Gallus gallus AGO3 Protein argonaute-3

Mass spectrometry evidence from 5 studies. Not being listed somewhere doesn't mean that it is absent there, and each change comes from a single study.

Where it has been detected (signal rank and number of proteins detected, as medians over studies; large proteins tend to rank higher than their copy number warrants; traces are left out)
- bursa of Fabricius (Gallus gallus with Reticuloendotheliosis virus)	rank 1100 of 5600 (1 study)
- DT40 cells	rank 2200 of 5100 (2 studies, 2000 to 2400)
- midbrain	rank 2500 of 5800 (1 study)

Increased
- chondrogenic micromass cultures from chicken embryonic limb bud chondroprogenitor cells | day 15 vs day 1 of chondrogenic culture | 3.1x (n=3)
- chondrogenic micromass cultures from chicken embryonic limb bud chondroprogenitor cells | day 6 vs day 1 of chondrogenic culture | 1.8x (n=3)